Title: Homo sapiens Nicotinamide/nicotinic acid mononucleotide adenylyltransferase 3 (NMNAT3)

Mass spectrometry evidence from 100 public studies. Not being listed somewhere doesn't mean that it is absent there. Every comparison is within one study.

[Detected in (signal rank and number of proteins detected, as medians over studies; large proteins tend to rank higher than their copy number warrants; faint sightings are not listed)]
  mammary xenograft tumor (Homo sapiens with Mus musculus)  rank 1700 of 8100 (1 study)
  occipital artery  rank 1300 of 4200 (1 study)
  heart left ventricle  rank 1800 of 5500 (3 studies, 1600 to 1900)
  pelvis  rank 1800 of 5400 (1 study)
  blood platelets  rank 1600 of 4100 (1 study)
  skin tumor  rank 2100 of 6500 (1 study)
  skeletal muscle  rank 1700 of 4400 (2 studies, 1400 to 2000)
  left atrium  rank 1900 of 5300 (1 study)
  right atrium  rank 1900 of 5200 (2 studies, 1900 to 2000)
  myocardium  rank 2200 of 6000 (1 study)
  temporal artery  rank 1900 of 4200 (1 study)
  bone marrow reticulocytes  rank 1200 of 1700 (1 study)
  retinal pigment epithelium  rank 2500 of 7100 (1 study)
  platelets  rank 1800 of 3500 (3 studies, 930 to 2700)
  vertebra bone marrow  rank 2200 of 5400 (1 study)
  vertebra  rank 2400 of 5700 (1 study)
  blood  rank 1900 of 3400 (1 study)
  left ventricle  rank 2400 of 5000 (5 studies, 1900 to 2600)
  pancreatic islets  rank 2600 of 5800 (2 studies)
  leukemic stem/progenitor cells  rank 3100 of 7800 (1 study)
  patient-derived tumoroids  rank 2900 of 6600 (1 study)
  skin  rank 2400 of 4800 (1 study)
  sperm  rank 2900 of 6800 (2 studies, 2300 to 3600)
  mobilized peripheral blood CD34+ cells  rank 3300 of 8300 (1 study)
  iPSC-derived astrocytes  rank 2600 of 5200 (1 study)
  exocrine pancreas  rank 3100 of 6700 (1 study)
  right atrial appendage  rank 2400 of 3900 (1 study)
  kidney tubulointerstitium  rank 3100 of 6800 (1 study)
  peripheral blood leukemia cells  rank 2900 of 5800 (1 study)
  SW620 cells  rank 3200 of 6800 (3 studies, 2200 to 3900)
  kidney cortex  rank 3000 of 6200 (1 study)
  hippocampus  rank 2500 of 4100 (1 study)
  interventricular septum  rank 2900 of 5400 (1 study)
  kidney tubules  rank 2800 of 5000 (1 study)
  prefrontal cortex  rank 3700 of 8500 (1 study)
  hematopoietic stem cells  rank 2400 of 3500 (1 study)
  soleus muscle  rank 2800 of 4700 (2 studies, 1900 to 3700)
  anterior lens capsule  rank 3000 of 5500 (1 study)
  skull  rank 3000 of 5100 (1 study)
  HEL92.1.7 cells  rank 3200 of 5800 (1 study)
  hepatocytes  rank 2700 of 4100 (1 study)
  liver  rank 3600 of 6600 (2 studies, 2900 to 4200)
  temporal cortex  rank 3200 of 5300 (1 study)
  CD34+ hematopoietic stem/progenitor cells  rank 3700 of 7000 (1 study)
  AML cells  rank 3600 of 6300 (2 studies, 2700 to 4500)
  dentate gyrus  rank 3200 of 4900 (1 study)
  peripheral blood mononuclear cells  rank 3800 of 6600 (1 study)
  breast tumor  rank 3200 of 4900 (3 studies, 2100 to 4500)
  kidney  rank 3800 of 6400 (1 study)
  SW480 cells  rank 4300 of 8200 (4 studies, 3300 to 5900)
  thoracic aorta  rank 4000 of 6800 (1 study)
  KG-1a cells  rank 3700 of 6000 (1 study)
  U937 cells  rank 4100 of 7300 (1 study)
  THP-1 cells  rank 3500 of 5300 (4 studies, 2300 to 4300)
  adrenal gland  rank 4100 of 6900 (2 studies, 3800 to 4300)
  T-ALL cells  rank 4300 of 7500 (1 study)
  COR-L24 cells  rank 4700 of 8500 (1 study)
  SW1463 cells  rank 4700 of 8600 (1 study)
  OCI-AML2 cells  rank 4000 of 6100 (1 study)
  LP-1 cells  rank 4600 of 8100 (1 study)
  Kasumi-1 cells  rank 3900 of 5900 (1 study)
  HCT116 cells  rank 4500 of 7400 (1 study)
  pancreatic neuroendocrine neoplasm  rank 4300 of 7000 (1 study)
  KG-1 cells  rank 4100 of 6000 (1 study)
  colorectal cancer organoids  rank 4300 of 6400 (1 study)
  MM.1S cells  rank 4900 of 8300 (1 study)
  bone marrow plasma cells  rank 4200 of 5900 (1 study)
  jejunal enteroids  rank 4400 of 6700 (1 study)
  renal proximal tubular epithelial cells  rank 4400 of 6400 (1 study)
  renal proximal tubular epithelial cells (Homo sapiens with BK polyomavirus)  rank 4400 of 6400 (1 study)
  NCI-H660 cells  rank 5500 of 9500 (1 study)
  medulloblastoma  rank 5200 of 8200 (1 study)
  medulloblastoma tumor  rank 5300 of 8300 (1 study)
  HepG2 cells  rank 5400 of 8400 (2 studies, 5300 to 5500)
  KYSE-270 cells  rank 5700 of 8300 (1 study)
  ovarian tumor  rank 6000 of 8900 (1 study)
  colorectal tumor  rank 6400 of 10000 (1 study)

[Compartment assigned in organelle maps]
  mitochondrion  THP-1 cells

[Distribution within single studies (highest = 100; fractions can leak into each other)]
  large intestine cancer cell lines 100, prostate cancer cell lines 65, stomach cancer cell lines 53, liver cancer cell lines 49, down to soft tissue cancer cell lines 8
  HCC1187 cells 100, SK-BR-3 cells 95, HCC1937 cells 72, MCF7 cells 62, down to HCC1954 cells 24
  T47D cells 100, CAL-51 cells 41, HCC1143 cells 35, SUM149PT cells 32, down to HCC1419 cells 17
  HCC1599 cells 100, MDA-MB-468 cells 84, MDA-MB-453 cells 61, MDA-MB-231 cells 53, down to BT-549 cells 25
  KARPAS-45 cells 100, RPMI-8402 cells 95, PEER cells 78, BE-13 cells 77, down to MHH-CALL-3 cells 3
  COR-L24 cells 100, KYSE-270 cells 45

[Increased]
  14 days on 3D PDMS scaffolds vs day 0 [CD34-positive hematopoietic stem cells from mobilized peripheral blood of healthy donors, expanded in vitro]: 1.6-fold (n=4)
  day 14 of neuronal induction vs undifferentiated iPSCs [human iPSC-derived cells carrying doxycycline-inducible NGN2, cultured feeder-free]: quantified only in Day 14 neurons (n=3)
  compound T (48 h) vs DMSO [human LNCaP cells]: 1.6-fold (n=3)
  E14 (1 µM, 18 h) vs DMSO [human MM.1S multiple myeloma cells]: 1.6-fold (n=4)
  day 3 vs day 0 of neuronal induction, 2D culture [human ReNcell neural stem cells differentiated into neurons]: 1.9-fold (n=2)
  day 8 vs day 0 of neuronal induction, 2D culture [human ReNcell neural stem cells differentiated into neurons]: 2.6-fold (n=2)
  day 18 vs day 0 of neuronal induction, 2D culture [human ReNcell neural stem cells differentiated into neurons]: 4.9-fold (n=2)
  day 3 vs day 0 of neuronal induction, 3D culture [human ReNcell neural stem cells differentiated into neurons]: 2.4-fold (n=2); this study has 2 more such comparisons
  long-term endurance training vs untrained, in women [vastus lateralis skeletal muscle of adult women]: 1.4-fold (n=8)
  temozolomide for 6 days vs untreated [human U251 glioblastoma cells under continuous temozolomide treatment]: 1.6-fold (n=5)
  temozolomide for 13 days vs untreated [human U251 glioblastoma cells under continuous temozolomide treatment]: 1.7-fold (n=5)
  reconditioning with whole blood vs decellularized [tissue-engineered human veins]: 2.6-fold (n=15)

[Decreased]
  adrenocortical tumour vs normal adrenal tissue [adrenal gland tissue from children]: 1.5-fold (n=32)
  TGS1 knockdown vs control shRNA [human acute myeloid leukaemia cells]: 1.7-fold (n=3)
  long-term estrogen-deprived (LTED) vs parental, both serum-starved and unstimulated [human MCF7 breast cancer cells]: 1.8-fold (n=3)
  tamoxifen-resistant (TAMR) vs parental, both serum-starved and unstimulated [human MCF7 breast cancer cells]: 2.7-fold (n=3)
  48 h after enzymatic dissociation vs undissociated monolayer [human induced pluripotent stem cell-derived retinal pigment epithelium monolayers]: 1.6-fold (n=3)

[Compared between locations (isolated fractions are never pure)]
  membrane/organelle fraction vs cytosol, resting cells [Homo sapiens CD4+ T cells]: 3.3-fold higher (n=3)
  isolated cerebral vessels vs bulk cortical tissue [cortical brain tissue of healthy adult humans]: 2.7-fold higher (n=4)
  FOXJ1-positive vs FOXJ1-negative epithelium [laser-microdissected epithelial cells from human fallopian tube lesions and high-grade serous carcinoma]: 1.7-fold lower (n=25)